== Bos taurus APOD Apolipoprotein D [Q32KY0] ==

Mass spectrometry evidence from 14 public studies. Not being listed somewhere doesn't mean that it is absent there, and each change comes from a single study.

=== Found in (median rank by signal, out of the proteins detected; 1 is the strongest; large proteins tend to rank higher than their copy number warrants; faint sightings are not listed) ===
• myoblasts	no. 170 of 4800 (1 study)
• blood serum	no. 50 of 400 (1 study)
• corpus luteum	no. 320 of 1700 (1 study)
• vitreous humor	no. 290 of 1200 (1 study)
• peripheral blood lymphocytes	no. 560 of 1900 (1 study)
• granulosa cells	no. 1700 of 4100 (1 study)
• arcuate nucleus	no. 1800 of 4300 (1 study)
• submandibular gland	no. 1700 of 3100 (1 study)
• testis	no. 2200 of 4400 (1 study)

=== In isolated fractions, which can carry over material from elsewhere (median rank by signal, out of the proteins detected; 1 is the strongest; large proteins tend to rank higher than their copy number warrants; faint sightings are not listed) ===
• blood serum, filter-retained particles	no. 45 of 1100 (1 study)
• fetal bovine serum, small extracellular vesicles	no. 82 of 800 (1 study)
• rod outer segments, membranes	no. 620 of 2900 (1 study)
• heart, mitochondria	no. 980 of 3500 (1 study)

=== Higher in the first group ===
• culture medium of knee articular cartilage explants from 1-2-week-old calves; TNFα/IL-6/sIL-6R cytokines vs untreated: 7.4× (n=3)
• culture medium of knee articular cartilage explants from 1-2-week-old calves; mechanical injury vs uninjured: 4× (n=3)
• culture medium of knee articular cartilage explants from 1-2-week-old calves; injury plus cytokines vs untreated: 23× (n=3)
• culture medium of knee articular cartilage explants from 1-2-week-old calves; dexamethasone vs untreated: 3× (n=3); this study has 2 more such comparisons
• primary bovine myoblast lines derived from skeletal muscle and expanded in culture; conventional differentiation medium vs undifferentiated myoblasts in myoblast medium: 1.5× (n=2)

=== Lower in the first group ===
• corpus luteum of German Fleckvieh dairy cows; estrous cycle day 8-12 vs day 5-7: 2.2× (n=8)
• small extracellular vesicles isolated by ultracentrifugation from foetal bovine serum; heat inactivation after EV depletion vs heat inactivation before EV depletion: 1.7× (n=3)